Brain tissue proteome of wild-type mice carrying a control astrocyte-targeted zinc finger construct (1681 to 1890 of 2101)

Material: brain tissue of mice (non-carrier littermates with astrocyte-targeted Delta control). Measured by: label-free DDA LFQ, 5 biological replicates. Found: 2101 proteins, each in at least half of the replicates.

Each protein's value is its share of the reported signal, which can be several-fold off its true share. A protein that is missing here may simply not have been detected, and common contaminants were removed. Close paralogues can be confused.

| rank | symbol | description | abundance (ppm) | found in |
| --- | --- | --- | --- | --- |
| 1681 | Slmap | Sarcolemmal membrane-associated protein | 52 | 4/5 |
| 1682 | Nrxn1 | Neurexin-1 | 52 | 5/5 |
| 1683 | Nrxn3 | Neurexin-3 | 52 | 5/5 |
| 1684 | Brsk2 | Serine/threonine-protein kinase BRSK2 | 52 | 5/5 |
| 1685 | Tsn | Translin | 51 | 4/5 |
| 1686 | Tomm22 | Mitochondrial import receptor subunit TOM22 homolog | 51 | 4/5 |
| 1687 | Cat | Catalase | 51 | 5/5 |
| 1688 | Apba1 | Amyloid-beta A4 precursor protein-binding family A member 1 | 51 | 5/5 |
| 1689 | Eif2s3x/Eif2s3y | Eukaryotic translation initiation factor 2 subunit 3, X-linked | 51 | 4/5 |
| 1690 | Agap1 | Arf-GAP with GTPase, ANK repeat and PH domain-containing protein 1 | 51 | 4/5 |
| 1691 | Rims2 | Regulating synaptic membrane exocytosis protein 2 | 51 | 4/5 |
| 1692 | Eif3b | Eukaryotic translation initiation factor 3 subunit B | 51 | 5/5 |
| 1693 | Pcsk1n | ProSAAS | 51 | 3/5 |
| 1694 | Aspa | Aspartoacylase | 51 | 5/5 |
| 1695 | Pzp | Pregnancy zone protein | 51 | 5/5 |
| 1696 | Dhx15 | ATP-dependent RNA helicase DHX15 | 51 | 5/5 |
| 1697 | Rnf14 | E3 ubiquitin-protein ligase RNF14 | 51 | 4/5 |
| 1698 | Inpp4a | Inositol polyphosphate-4-phosphatase type I A | 50 | 5/5 |
| 1699 | Sv2c | Synaptic vesicle glycoprotein 2C | 50 | 3/5 |
| 1700 | Poldip3 | Polymerase delta-interacting protein 3 | 50 | 5/5 |
| 1701 | Nisch | Nischarin | 50 | 4/5 |
| 1702 | Snrnp40 | U5 small nuclear ribonucleoprotein 40 kDa protein | 50 | 5/5 |
| 1703 | Gars1 | Glycine--tRNA ligase | 50 | 5/5 |
| 1704 | Pitpnc1 | Cytoplasmic phosphatidylinositol transfer protein 1 | 50 | 4/5 |
| 1705 | Mmab | Corrinoid adenosyltransferase MMAB | 49 | 5/5 |
| 1706 | Rbm39 | RNA-binding protein 39 | 49 | 5/5 |
| 1707 | Phactr3 | Phosphatase and actin regulator 3 | 49 | 4/5 |
| 1708 | Marcks | Myristoylated alanine-rich C-kinase substrate | 49 | 3/5 |
| 1709 | Ftl1 | Ferritin light chain 1 | 49 | 5/5 |
| 1710 | Gria2 | Glutamate receptor 2 | 49 | 4/5 |
| 1711 | Hpcal1 | Hippocalcin-like protein 1 | 49 | 3/5 |
| 1712 | Pitpnm2 | Membrane-associated phosphatidylinositol transfer protein 2 | 49 | 4/5 |
| 1713 | Mapk3 | Mitogen-activated protein kinase 3 | 49 | 5/5 |
| 1714 | Gprin3 | G protein-regulated inducer of neurite outgrowth 3 | 49 | 5/5 |
| 1715 | Mrps26 | Small ribosomal subunit protein mS26 | 49 | 5/5 |
| 1716 | Mtres1 | Mitochondrial transcription rescue factor 1 | 49 | 3/5 |
| 1717 | Chmp3 | Charged multivesicular body protein 3 | 49 | 5/5 |
| 1718 | Inf2 | Inverted formin-2 | 49 | 5/5 |
| 1719 | Adgrl1 | Adhesion G protein-coupled receptor L1 | 48 | 5/5 |
| 1720 | Cacnb3 | Voltage-dependent L-type calcium channel subunit beta-3 | 48 | 5/5 |
| 1721 | Gclm | Glutamate--cysteine ligase regulatory subunit | 48 | 4/5 |
| 1722 | Tagln | Transgelin | 48 | 4/5 |
| 1723 | Ndufa13 | NADH dehydrogenase [ubiquinone] 1 alpha subcomplex subunit 13 | 48 | 3/5 |
| 1724 | Gaa | Lysosomal alpha-glucosidase | 48 | 5/5 |
| 1725 | Hmox2 | Heme oxygenase 2 | 48 | 3/5 |
| 1726 | Jcad | Junctional cadherin 5-associated protein | 48 | 5/5 |
| 1727 | Ttc9b | Tetratricopeptide repeat protein 9B | 48 | 4/5 |
| 1728 | Stard10 | START domain-containing protein 10 | 48 | 3/5 |
| 1729 | Wdr13 | WD repeat-containing protein 13 | 48 | 5/5 |
| 1730 | Cacnb1 | Voltage-dependent L-type calcium channel subunit beta-1 | 48 | 5/5 |
| 1731 | Ppp1r12c | Protein phosphatase 1 regulatory subunit 12C | 48 | 5/5 |
| 1732 | Ppp1r13b | Apoptosis-stimulating of p53 protein 1 | 47 | 5/5 |
| 1733 | Nedd4 | E3 ubiquitin-protein ligase NEDD4 | 47 | 5/5 |
| 1734 | Acot9/Acot10 | Acyl-coenzyme A thioesterase 9, mitochondrial | 47 | 5/5 |
| 1735 | Nup62 | Nuclear pore glycoprotein p62 | 47 | 4/5 |
| 1736 | Stk24 | Serine/threonine-protein kinase 24 | 47 | 5/5 |
| 1737 | Abr | Active breakpoint cluster region-related protein | 47 | 5/5 |
| 1738 | Cacna2d3 | Voltage-dependent calcium channel subunit alpha-2/delta-3 | 47 | 5/5 |
| 1739 | Isca1 | Iron-sulfur cluster assembly 1 homolog, mitochondrial | 46 | 3/5 |
| 1740 | Nampt | Nicotinamide phosphoribosyltransferase | 46 | 5/5 |
| 1741 | Hpx | Hemopexin | 46 | 5/5 |
| 1742 | Penk | Proenkephalin-A | 46 | 4/5 |
| 1743 | Mtdh | Protein LYRIC | 46 | 4/5 |
| 1744 | Spock1 | Testican-1 | 46 | 4/5 |
| 1745 | Celf1 | CUGBP Elav-like family member 1 | 46 | 3/5 |
| 1746 | Aco1 | Cytoplasmic aconitate hydratase | 46 | 5/5 |
| 1747 | Tcof1 | Treacle protein | 46 | 4/5 |
| 1748 | Astn1 | Astrotactin-1 | 46 | 5/5 |
| 1749 | Ppp2r5e | Serine/threonine-protein phosphatase 2A 56 kDa regulatory subunit epsilon isoform | 46 | 5/5 |
| 1750 | Fsd1l | FSD1-like protein | 46 | 5/5 |
| 1751 | Ccdc22 | Coiled-coil domain-containing protein 22 | 46 | 5/5 |
| 1752 | Alad | Delta-aminolevulinic acid dehydratase | 45 | 5/5 |
| 1753 | Ndufb6 | NADH dehydrogenase [ubiquinone] 1 beta subcomplex subunit 6 | 45 | 3/5 |
| 1754 | Spon1 | Spondin-1 | 45 | 4/5 |
| 1755 | Prkcd | Protein kinase C delta type | 45 | 5/5 |
| 1756 | Ube3a | Ubiquitin-protein ligase E3A | 45 | 5/5 |
| 1757 | Dbt | Lipoamide acyltransferase component of branched-chain alpha-keto acid dehydrogenase complex, mitochondrial | 45 | 3/5 |
| 1758 | Ethe1 | Persulfide dioxygenase ETHE1, mitochondrial | 45 | 4/5 |
| 1759 | Fn3krp | Ketosamine-3-kinase | 45 | 3/5 |
| 1760 | Sbf1 | Myotubularin-related protein 5 | 45 | 4/5 |
| 1761 | Srsf10 | Serine/arginine-rich splicing factor 10 | 45 | 3/5 |
| 1762 | Arpc4 | Actin-related protein 2/3 complex subunit 4 | 45 | 5/5 |
| 1763 | Thumpd1 | THUMP domain-containing protein 1 | 45 | 4/5 |
| 1764 | Lgi3 | Leucine-rich repeat LGI family member 3 | 45 | 5/5 |
| 1765 | Tmem30a | Cell cycle control protein 50A | 45 | 3/5 |
| 1766 | Suox | Sulfite oxidase, mitochondrial | 44 | 5/5 |
| 1767 | Map2k2 | Dual specificity mitogen-activated protein kinase kinase 2 | 44 | 4/5 |
| 1768 | Rnps1 | RNA-binding protein with serine-rich domain 1 | 44 | 5/5 |
| 1769 | Alg2 | Alpha-1,3/1,6-mannosyltransferase ALG2 | 44 | 5/5 |
| 1770 | Acadsb | Short/branched chain specific acyl-CoA dehydrogenase, mitochondrial | 44 | 4/5 |
| 1771 | Ptbp1 | Polypyrimidine tract-binding protein 1 | 44 | 4/5 |
| 1772 | Ndufb2 | NADH dehydrogenase [ubiquinone] 1 beta subcomplex subunit 2, mitochondrial | 44 | 4/5 |
| 1773 | Sms | Spermine synthase | 44 | 4/5 |
| 1774 | Pafah1b3 | Platelet-activating factor acetylhydrolase IB subunit alpha1 | 44 | 4/5 |
| 1775 | Cfap418 | Cilia- and flagella-associated protein 418 | 44 | 4/5 |
| 1776 | Rpl14 | Large ribosomal subunit protein eL14 | 44 | 4/5 |
| 1777 | Cd47 | Leukocyte surface antigen CD47 | 44 | 3/5 |
| 1778 | Cryzl1 | Quinone oxidoreductase-like protein 1 | 44 | 4/5 |
| 1779 | Mlst8 | Target of rapamycin complex subunit LST8 | 44 | 4/5 |
| 1780 | Arl8b | ADP-ribosylation factor-like protein 8B | 44 | 3/5 |
| 1781 | Acyp1 | Acylphosphatase-1 | 43 | 5/5 |
| 1782 | Fam114a2 | Protein FAM114A2 | 43 | 5/5 |
| 1783 | Grm5 | Metabotropic glutamate receptor 5 | 43 | 5/5 |
| 1784 | Fxr1 | RNA-binding protein FXR1 | 43 | 5/5 |
| 1785 | Mccc1 | Methylcrotonoyl-CoA carboxylase subunit alpha, mitochondrial | 43 | 3/5 |
| 1786 | Aplp1 | Amyloid beta precursor like protein 1 | 43 | 4/5 |
| 1787 | Pacs1 | Phosphofurin acidic cluster sorting protein 1 | 43 | 5/5 |
| 1788 | Stxbp6 | Syntaxin-binding protein 6 | 43 | 4/5 |
| 1789 | Igsf21 | Immunoglobulin superfamily member 21 | 43 | 5/5 |
| 1790 | Agrn | Agrin | 43 | 3/5 |
| 1791 | Pitpnm1 | Membrane-associated phosphatidylinositol transfer protein 1 | 43 | 5/5 |
| 1792 | Rgs9 | Regulator of G-protein signaling 9 | 43 | 4/5 |
| 1793 | Acad9 | Complex I assembly factor ACAD9, mitochondrial | 43 | 3/5 |
| 1794 | Ttc7b | Tetratricopeptide repeat protein 7B | 43 | 4/5 |
| 1795 | Rab3gap1 | Rab3 GTPase-activating protein catalytic subunit | 43 | 4/5 |
| 1796 | Dhrs1 | Dehydrogenase/reductase SDR family member 1 | 43 | 4/5 |
| 1797 | Eif3e | Eukaryotic translation initiation factor 3 subunit E | 43 | 4/5 |
| 1798 | Gclc | Glutamate--cysteine ligase catalytic subunit | 43 | 5/5 |
| 1799 | Eml2 | Echinoderm microtubule-associated protein-like 2 | 43 | 5/5 |
| 1800 | Ppm1f | Protein phosphatase 1F | 42 | 4/5 |
| 1801 | Dek | Protein DEK | 42 | 3/5 |
| 1802 | Pde4d | 3',5'-cyclic-AMP phosphodiesterase 4D | 42 | 5/5 |
| 1803 | Nlgn3 | Neuroligin-3 | 42 | 3/5 |
| 1804 | Cc2d1a | Coiled-coil and C2 domain-containing protein 1A | 42 | 5/5 |
| 1805 | Ttyh1 | Protein tweety homolog 1 | 42 | 4/5 |
| 1806 | Dpp3 | Dipeptidyl peptidase 3 | 42 | 4/5 |
| 1807 | Acads | Short-chain specific acyl-CoA dehydrogenase, mitochondrial | 42 | 4/5 |
| 1808 | Wars1 | Tryptophan--tRNA ligase, cytoplasmic | 42 | 5/5 |
| 1809 | Taok2 | Serine/threonine-protein kinase TAO2 | 42 | 4/5 |
| 1810 | Snta1 | Alpha-1-syntrophin | 42 | 5/5 |
| 1811 | Rwdd1 | RWD domain-containing protein 1 | 42 | 4/5 |
| 1812 | Nln | Neurolysin, mitochondrial | 41 | 4/5 |
| 1813 | Prmt1 | Protein arginine N-methyltransferase 1 | 41 | 3/5 |
| 1814 | Cfdp1 | Craniofacial development protein 1 | 41 | 3/5 |
| 1815 | Pptc7 | Protein phosphatase PTC7 homolog | 41 | 3/5 |
| 1816 | Ccar2 | Cell cycle and apoptosis regulator protein 2 | 41 | 5/5 |
| 1817 | Cnn3 | Calponin-3 | 41 | 5/5 |
| 1818 | Numb | Protein numb homolog | 41 | 3/5 |
| 1819 | Bsdc1 | BSD domain-containing protein 1 | 41 | 5/5 |
| 1820 | Blvra | Biliverdin reductase A | 40 | 5/5 |
| 1821 | Nif3l1 | NIF3-like protein 1 | 40 | 3/5 |
| 1822 | Gucy1b1 | Guanylate cyclase soluble subunit beta-1 | 40 | 5/5 |
| 1823 | Fdxr | NADPH:adrenodoxin oxidoreductase, mitochondrial | 40 | 4/5 |
| 1824 | Ccdc92 | Coiled-coil domain-containing protein 92 | 40 | 5/5 |
| 1825 | Ufc1 | Ubiquitin-fold modifier-conjugating enzyme 1 | 40 | 4/5 |
| 1826 | Cnksr2 | Connector enhancer of kinase suppressor of ras 2 | 40 | 5/5 |
| 1827 | Nt5c | 5'(3')-deoxyribonucleotidase, cytosolic type | 40 | 3/5 |
| 1828 | Neo1 | Neogenin | 40 | 5/5 |
| 1829 | Usp7 | Ubiquitin carboxyl-terminal hydrolase 7 | 40 | 5/5 |
| 1830 | R3hdm2 | R3H domain-containing protein 2 | 40 | 4/5 |
| 1831 | Rapgef4 | Rap guanine nucleotide exchange factor 4 | 39 | 5/5 |
| 1832 | Spata2l | Spermatogenesis-associated protein 2-like protein | 39 | 4/5 |
| 1833 | Snrpd1 | Small nuclear ribonucleoprotein Sm D1 | 39 | 3/5 |
| 1834 | Sez6l2 | Seizure 6-like protein 2 | 39 | 5/5 |
| 1835 | Capns1 | Calpain small subunit 1 | 39 | 4/5 |
| 1836 | Oga | Protein O-GlcNAcase | 39 | 4/5 |
| 1837 | Mfn2 | Mitofusin-2 | 39 | 4/5 |
| 1838 | Hint3 | Adenosine 5'-monophosphoramidase HINT3 | 39 | 4/5 |
| 1839 | Usp9x | Ubiquitin carboxyl-terminal hydrolase 9X | 39 | 4/5 |
| 1840 | Eml1 | Echinoderm microtubule-associated protein-like 1 | 39 | 5/5 |
| 1841 | Dnaja4 | DnaJ homolog subfamily A member 4 | 39 | 4/5 |
| 1842 | Arhgap21 | Rho GTPase-activating protein 21 | 39 | 3/5 |
| 1843 | Nmral1 | NmrA-like family domain-containing protein 1 | 39 | 5/5 |
| 1844 | Anp32e | Acidic leucine-rich nuclear phosphoprotein 32 family member E | 39 | 5/5 |
| 1845 | Tdrkh | Tudor and KH domain-containing protein | 39 | 3/5 |
| 1846 | Srgap2 | SLIT-ROBO Rho GTPase-activating protein 2 | 39 | 4/5 |
| 1847 | Sec22b | Vesicle-trafficking protein SEC22b | 39 | 4/5 |
| 1848 | Rab18 | Ras-related protein Rab-18 | 38 | 5/5 |
| 1849 | Lrrc57 | Leucine-rich repeat-containing protein 57 | 38 | 3/5 |
| 1850 | Rad23b | UV excision repair protein RAD23 homolog B | 38 | 4/5 |
| 1851 | Usp15 | Ubiquitin carboxyl-terminal hydrolase 15 | 38 | 5/5 |
| 1852 | Smarce1 | SWI/SNF-related matrix-associated actin-dependent regulator of chromatin subfamily E member 1 | 38 | 4/5 |
| 1853 | Rap2a | Ras-related protein Rap-2a | 38 | 5/5 |
| 1854 | Maoa | Amine oxidase [flavin-containing] A | 38 | 3/5 |
| 1855 | Ctcf | Transcriptional repressor CTCF | 38 | 3/5 |
| 1856 | Zmat2 | Zinc finger matrin-type protein 2 | 38 | 3/5 |
| 1857 | Inpp1 | Inositol polyphosphate 1-phosphatase | 38 | 5/5 |
| 1858 | Ap1m1 | AP-1 complex subunit mu-1 | 38 | 4/5 |
| 1859 | Copz1 | Coatomer subunit zeta-1 | 38 | 3/5 |
| 1860 | Pmpcb | Mitochondrial-processing peptidase subunit beta | 38 | 5/5 |
| 1861 | Mta2 | Metastasis-associated protein MTA2 | 38 | 3/5 |
| 1862 | Tiprl | TIP41-like protein | 38 | 3/5 |
| 1863 | Cplx1 | Complexin-1 | 37 | 3/5 |
| 1864 | Atp8a1 | Phospholipid-transporting ATPase IA | 37 | 4/5 |
| 1865 | Sdcbp | Syntenin-1 | 37 | 5/5 |
| 1866 | Mrpl58 | Large ribosomal subunit protein mL62 | 37 | 4/5 |
| 1867 | Pex19 | Peroxisomal biogenesis factor 19 | 37 | 3/5 |
| 1868 | Uba3 | NEDD8-activating enzyme E1 catalytic subunit | 37 | 5/5 |
| 1869 | Mapk8ip3 | C-Jun-amino-terminal kinase-interacting protein 3 | 37 | 5/5 |
| 1870 | Gnas | Guanine nucleotide-binding protein G(s) subunit alpha isoforms short | 37 | 3/5 |
| 1871 | Luc7l3 | Luc7-like protein 3 | 37 | 3/5 |
| 1872 | Adsl | Adenylosuccinate lyase | 37 | 5/5 |
| 1873 | Txndc17 | Thioredoxin domain-containing protein 17 | 36 | 3/5 |
| 1874 | Ylpm1 | YLP motif-containing protein 1 | 36 | 5/5 |
| 1875 | Pitrm1 | Presequence protease, mitochondrial | 36 | 4/5 |
| 1876 | Eif3l | Eukaryotic translation initiation factor 3 subunit L | 36 | 3/5 |
| 1877 | Cops5 | COP9 signalosome complex subunit 5 | 36 | 5/5 |
| 1878 | Scn2b | Sodium channel regulatory subunit beta-2 | 36 | 3/5 |
| 1879 | Abce1 | ATP-binding cassette sub-family E member 1 | 36 | 3/5 |
| 1880 | Ak2 | Adenylate kinase 2, mitochondrial | 36 | 4/5 |
| 1881 | Ncs1 | Neuronal calcium sensor 1 | 36 | 5/5 |
| 1882 | Tpp1 | Tripeptidyl-peptidase 1 | 36 | 3/5 |
| 1883 | Atxn2l | Ataxin-2-like protein | 36 | 5/5 |
| 1884 | Ephx2 | Bifunctional epoxide hydrolase 2 | 36 | 5/5 |
| 1885 | Gcsh | Glycine cleavage system H protein, mitochondrial | 36 | 4/5 |
| 1886 | Llgl1 | Lethal(2) giant larvae protein homolog 1 | 35 | 5/5 |
| 1887 | Etf1 | Eukaryotic peptide chain release factor subunit 1 | 35 | 4/5 |
| 1888 | Fgfr1op2 | FGFR1 oncogene partner 2 homolog | 35 | 4/5 |
| 1889 | Rgs6 | Regulator of G-protein signaling 6 | 35 | 4/5 |
| 1890 | Znf330 | Zinc finger protein 330 | 35 | 3/5 |